## Mus musculus Protein furry homolog (Fry)

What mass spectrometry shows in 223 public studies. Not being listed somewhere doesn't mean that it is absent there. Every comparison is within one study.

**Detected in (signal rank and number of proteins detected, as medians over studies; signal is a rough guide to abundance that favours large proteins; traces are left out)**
  cardiac outflow tract	#230 of 6200 (1 study)
  thalamus	#870 of 8800 (1 study)
  urine	#300 of 580 (1 study)
  hippocampal CA pyramidal cell layer	#950 of 3800 (1 study)
  MIN6 cells	#1500 of 8300 (1 study)
  corpus callosum	#1200 of 5100 (2 studies, 1100 to 1300)
  pancreas	#1500 of 7000 (3 studies, 570 to 3100)
  gonadal white adipocytes	#1600 of 7600 (1 study)
  nucleus accumbens	#1400 of 5400 (1 study)
  subcutaneous adipose tissue	#1900 of 8700 (1 study)
  dentate gyrus granule cell layer	#1400 of 3700 (1 study)
  oocytes	#1400 of 3700 (1 study)
  prefrontal cortex	#1700 of 5600 (4 studies, 810 to 2600)
  visceral adipose tissue	#2200 of 8700 (1 study)
  glomeruli	#2300 of 9700 (1 study)
  cortical neurons	#1800 of 6000 (5 studies, 1600 to 3000)
  forebrain	#2100 of 7600 (1 study)
  blood myeloid cells	#1900 of 6000 (1 study)
  striatum	#1900 of 5700 (7 studies, 650 to 4000)
  forebrain excitatory neurons	#1700 of 4700 (1 study)
  cortical neurons (Mus musculus with West Nile virus)	#1800 of 4800 (1 study)
  cerebral cortex	#2000 of 5600 (10 studies, middle half 1600 to 2600)
  brain	#2100 of 5800 (32 studies, middle half 1400 to 2600)
  dorsal root ganglion	#2400 of 7900 (3 studies, 2100 to 3100)
  aortic arch	#1100 of 1700 (1 study)
  epididymal white adipose tissue	#2200 of 6200 (3 studies, 2200 to 2400)
  brain endothelial cells	#2100 of 5500 (3 studies, 1700 to 2700)
  lung neutrophils	#1900 of 4200 (1 study)
  hippocampus	#2000 of 4800 (30 studies, middle half 1500 to 2500)
  alveolar macrophages	#1900 of 4000 (1 study)
  submandibular gland	#1800 of 3900 (1 study)
  aorta	#2100 of 4600 (2 studies, 1800 to 2400)
  heart	#2100 of 4700 (12 studies, middle half 1400 to 3300)
  heart left ventricle	#2200 of 5100 (2 studies, 1900 to 2500)
  bone marrow neutrophils	#2000 of 4100 (2 studies, 1500 to 2600)
  dentate gyrus	#2200 of 4700 (1 study)
  cerebellum	#2400 of 5700 (8 studies, middle half 2200 to 3100)
  induced regulatory T cells	#2000 of 3800 (1 study)
  cardiomyocytes	#2500 of 5800 (2 studies, 1900 to 3100)
  cortical GFP-negative cells	#2300 of 4700 (1 study)
  thoracic aorta	#3100 of 7900 (1 study)
  hippocampal neurons	#3000 of 7300 (2 studies, 2000 to 4000)
  sublingual gland	#2200 of 3900 (1 study)
  cortex	#2600 of 5400 (2 studies, 2600 to 2700)
  embryo head	#3100 of 7400 (1 study)
  retina	#2800 of 6100 (5 studies, 570 to 4200)
  gonadal adipose tissue	#2900 of 6400 (1 study)
  right atrium	#2700 of 5500 (2 studies, 2600 to 2700)
  brown adipose tissue	#2500 of 4700 (5 studies, 1000 to 3900)
  skeletal muscle	#2900 of 6200 (2 studies, 1900 to 3900)
  kidney glomerulus	#3500 of 8800 (1 study)
  primary neurons	#3600 of 9200 (1 study)
  left atrium	#2800 of 5300 (2 studies, 2700 to 2800)
  subcutaneous white adipose tissue	#3000 of 6100 (3 studies, 750 to 3100)
  pancreatic islets	#3500 of 8400 (3 studies, 2900 to 4000)
  embryonic cerebral cortex	#3000 of 6200 (2 studies, 2800 to 3300)
  neural retina	#3000 of 6200 (2 studies, 2900 to 3200)
  midbrain	#2800 of 5100 (1 study)
  kidney	#3100 of 5900 (3 studies, 2900 to 3600)
  adipose tissue	#3300 of 6500 (1 study)
  hypothalamus	#3200 of 6300 (5 studies, 2000 to 3600)
  spinal cord	#3000 of 5300 (2 studies, 2000 to 4000)
  cultured hippocampal neurons	#2800 of 4400 (1 study)
  activated CD4+ T cells	#3000 of 4400 (1 study)
  naive CD4+ T cells	#3000 of 4500 (1 study)
  liver	#3700 of 6400 (4 studies, 1400 to 4800)
  natural killer cells	#3100 of 4600 (1 study)
  right ventricle	#3300 of 4900 (3 studies, 2900 to 3300)
  colon epithelial cells	#4100 of 7700 (1 study)
  mIMCD3 cells	#3500 of 5400 (1 study)
  lung	#3800 of 6600 (6 studies, 1900 to 5400)
  left ventricle	#3300 of 4800 (3 studies, 3000 to 3700)
  spinal cord macrophages	#4300 of 8400 (1 study)
  colon	#4600 of 8800 (3 studies, 2800 to 6200)
  soleus muscle	#3500 of 5100 (2 studies, 3400 to 3500)
  B cells	#3800 of 6000 (1 study)
  spleen B cells	#3700 of 5900 (2 studies, 3400 to 4100)
  bone marrow-derived macrophages	#4400 of 8000 (2 studies, 3400 to 5400)
  astrocytes	#3900 of 6200 (1 study)
  bone marrow inflammatory monocytes	#4100 of 6700 (1 study)
  CD8 T cells	#4100 of 6600 (3 studies, 3300 to 4200)
  NIH-3T3 cells	#4200 of 6800 (1 study)
  diaphragm	#4000 of 6100 (1 study)
  bone marrow	#4400 of 7600 (2 studies, 3700 to 5100)
  sciatic nerve	#4300 of 7100 (2 studies, 3900 to 4700)
  peritoneal macrophages	#4300 of 6800 (1 study)
  mini-oocytes	#4000 of 6000 (1 study)
  testis	#4600 of 7800 (2 studies, 4200 to 5000)
  pelvis	#4100 of 6100 (1 study)
  forearm bone	#4200 of 6400 (1 study)
  γδT17 cells	#4100 of 6100 (1 study)
  femur	#4300 of 6200 (1 study)
  B16-F10 cells	#4800 of 7400 (1 study)

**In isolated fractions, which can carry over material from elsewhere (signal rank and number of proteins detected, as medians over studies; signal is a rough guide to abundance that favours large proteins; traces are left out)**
  hippocampus, cytosol	#390 of 7800 (1 study)
  cerebral cortex, cytosol	#470 of 8200 (1 study)
  cerebral cortex, synaptoneurosomes	#590 of 8600 (1 study)
  cerebral cortex, synaptosomes	#860 of 8100 (1 study)
  hippocampus, synaptosomes	#1000 of 8100 (1 study)
  brain, membranes	#780 of 4300 (2 studies, 610 to 940)
  spinal cord, insoluble fraction	#960 of 3800 (1 study)
  striatum, synaptosomes	#1800 of 7800 (1 study)
  bone marrow, cytoplasm	#2200 of 7300 (1 study)

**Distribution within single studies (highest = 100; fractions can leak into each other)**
  left atrium 100, right atrium 89, right ventricle 44, left ventricle 28
  brain 100, kidney 41, liver 29
  brain 100, kidney 34, liver 30
  brain 100, heart 89, kidney 75, gonadal adipose tissue 63, down to large intestine 20
  dorsal spinal cord 100, dorsal root ganglion 95, paw skin 34, sciatic nerve 30
  fractions of 4T1 cells: small extracellular vesicles 100, large extracellular vesicles 73, 2800 g pellet 44, blebbisomes 35

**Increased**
  MYCi361 vs untreated, both activated, in primary B cells from mouse lymph nodes: 4.2-fold (n=3)
  wild-type C. rodentium-attached cells (6 dpi) vs uninfected, in EpCAM+ colonic epithelial cells sorted from distal colon of C57BL/6 mice: 3-fold (n=3)
  CRM12 C. rodentium-attached cells (6 dpi) vs uninfected, in EpCAM+ colonic epithelial cells sorted from distal colon of C57BL/6 mice: 2.5-fold (n=3)
  2i + LIF medium vs serum + LIF medium, in 46C mouse embryonic stem cells: 1.5-fold (n=2)
  Lsd1 knockout vs wild type, in mouse CCE embryonic stem cells: 1.5-fold (n=4)
  high-fat diet-induced obesity vs chow-fed control, in inguinal white adipose tissue of adult male C57BL/6J mice: 1.6-fold (n=5)
  wild-type Citrobacter rodentium infection vs uninfected, in intestinal epithelial cells isolated from the colon of mice: 3.1-fold (n=2)
  infection with Citrobacter rodentium lacking Map and EspF vs uninfected, in intestinal epithelial cells isolated from the colon of mice: 3-fold (n=2)
  E15.5 vs E14, in neocortex lysate of CD-1 mice: 2.8-fold (n=3)
  P0 vs E17, in neocortex lysate of CD-1 mice: 2-fold (n=3)
  Ube2h conditional knockout (Vav1-Cre) vs wild type, in sorted blood reticulocytes of mice: 1.6-fold (n=3)
  Maea conditional knockout (Vav1-Cre) vs wild type, in sorted blood reticulocytes of mice: 1.8-fold (n=2)
  fluvastatin pre-treatment vs none, both LPS + IL-4 in normal medium, in splenic B cells from adult C57BL/6J mice: 2-fold (n=4)

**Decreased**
  rapamycin vs no rapamycin, both with anti-IgM + anti-CD40 + IL-4, in primary B cells from mouse lymph nodes, activated in culture: 4.1-fold (n=3)
  activated vs naive, in primary B cells from mouse lymph nodes: 14-fold (n=3)
  LPS and IL-4 (24 h) vs naive, in CD19+ B cells sorted from lymph nodes of adult C57BL/6 mice: 5.6-fold (n=3)
  anti-CD40 (40 h) vs naive, in B cells purified from lymph nodes of adult C57BL/6 mice: 5.1-fold (n=3)
  anti-CD40 + IL-4 (40 h) vs naive, in B cells purified from lymph nodes of adult C57BL/6 mice: 17-fold (n=3)
  anti-IgM (40 h) vs naive, in B cells purified from lymph nodes of adult C57BL/6 mice: 36-fold (n=3)
  anti-IgM + anti-CD40 (40 h) vs naive, in B cells purified from lymph nodes of adult C57BL/6 mice: quantified only in naive (n=3); this study has 2 more such comparisons
  CYLD-deficient vs wild-type, day 3 of reprogramming, in mouse embryonic fibroblasts and early iPSC colonies during reprogramming with Yamanaka factors: quantified only in WT day 3 (n=3)
  CYLD-deficient vs wild-type, day 4 of reprogramming, in mouse embryonic fibroblasts and early iPSC colonies during reprogramming with Yamanaka factors: quantified only in WT day 4 (n=3)
  24 h of epiblast-like cell induction vs untreated, in mouse embryonic stem cells (E14TG2a) differentiated towards epiblast-like cells: 3.9-fold (n=4)
  72 h of epiblast-like cell induction vs untreated, in mouse embryonic stem cells (E14TG2a) differentiated towards epiblast-like cells: quantified only in 0 min (n=4)
  wild-type LSD1 rescue vs Lsd1 knockout, in mouse CCE embryonic stem cells: 1.5-fold (n=4)
  catalytic-mutant LSD1 (A540E/K662A) rescue vs Lsd1 knockout, in mouse CCE embryonic stem cells: 1.4-fold (n=4)
  4 weeks high-fat diet then 4 weeks chow vs 8 weeks regular chow, in epididymal visceral white adipose tissue of mice: quantified only in chow 8 wk (n=5)
  medium from Atg7 knockout adipocytes vs medium from wild type adipocytes, both on high-fat diet, in medium conditioned for 24 h by gonadal white adipose tissue adipocytes from high-fat-diet-fed mice: 1.7-fold (n=4)
  Ndufs4 knockout vs non-targeting control, in allograft tumors of mouse melanoma cells grown in C57BL/6 mice: 2.7-fold (n=4)
  8F mini-oocytes (day 21) vs in vivo fully grown oocytes, in oocyte-like cells (mini-oocytes) induced in culture from mouse embryonic stem cells vs fully grown oocytes collected from ovaries of mice: 1.7-fold (n=3)
  spared nerve injury vs sham surgery, 14 days after, in sciatic nerve of 4-week-old male mice: 1.6-fold (n=6)

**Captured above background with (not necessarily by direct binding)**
  β17-mCherry pull-down vs mCherry alone, in anti-mCherry immunoprecipitates from lentivirally transduced primary cortical neurons of mouse embryos cultured in vitro: 13-fold (n=4)
  PSD-targeted TurboID vs no TurboID, in streptavidin pull-downs from somatosensory cortex of Tlx3-Cre mice (layer 5 IT neurons): 2.3-fold (n=2)

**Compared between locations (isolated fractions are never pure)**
  isolated brain endothelial cells vs full brain tissue, in Mus musculus: 2-fold higher (n=4)
  kidney vs brain, in Mus musculus: 2.5-fold lower (n=2)
  kidney vs brain, in Mus musculus: 3-fold lower (n=2)
  left atrium vs left ventricle, in heart tissue of mice: 3-fold higher (n=3)
  liver vs brain, in Mus musculus: 3.4-fold lower (n=2)
  right atrium vs right ventricle, in heart tissue of mice: 2-fold higher (n=3)

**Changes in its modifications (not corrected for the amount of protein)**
  S1383 phosphorylation (E9Q8I9): pilocarpine-induced status epilepticus vs mock treatment, both 24 h after, diazepam given to both, in hippocampus of adult male C57BL/6N mice: 1.4-fold higher (n=4)
  S1545 phosphorylation (E9Q8I9): high KCl (56 mM, 5 min) vs low KCl (5.6 mM, 5 min), in cultured hippocampal neurons from mouse embryos (DIV21): 1.6-fold higher (n=4)
  S1583 phosphorylation (E9Q8I9): pilocarpine-induced status epilepticus vs mock treatment, both 4 h after, diazepam given to both, in hippocampus of adult male C57BL/6N mice: 1.5-fold lower (n=4)
  S1936 phosphorylation (E9Q8I9): high KCl (56 mM, 5 min) vs low KCl (5.6 mM, 5 min), in cultured hippocampal neurons from mouse embryos (DIV21): 1.7-fold lower (n=4)
  S1940 phosphorylation (E9Q8I9): 4OHT induction of cRAF-ErT2 (2 h) vs non-induced, both with DMSO, in Erk1-knockout, Erk2-null mouse embryonic stem cells expressing analogue-sensitive Erk2 Q103A and inducible cRAF-ErT2: 1.4-fold lower (n=3)
  S1991 phosphorylation (E9Q8I9): Dp1Tyb (three Dyrk1a copies) vs Dp1Tyb with Dyrk1a reduced to two copies, in embryonic hearts of E13.5 mice: 1.6-fold higher (n=5)
  S2326 phosphorylation (E9Q8I9): TrkC D240A;D242A knock-in vs wild type, in cortex of 4-6 week-old mice: 1.4-fold higher (n=4)
  S2515 phosphorylation (E9Q8I9): 72 h of epiblast-like cell induction vs untreated, in mouse embryonic stem cells (E14TG2a) differentiated towards epiblast-like cells: quantified only in 0 min (n=4)
  S2515 phosphorylation (E9Q8I9): high KCl (56 mM, 5 min) vs low KCl (5.6 mM, 5 min), in cultured hippocampal neurons from mouse embryos (DIV21): 1.5-fold lower (n=4)
  T2377 phosphorylation (E9Q8I9): pilocarpine-induced status epilepticus vs mock treatment, both 4 h after, diazepam given to both, in hippocampus of adult male C57BL/6N mice: 1.6-fold lower (n=4)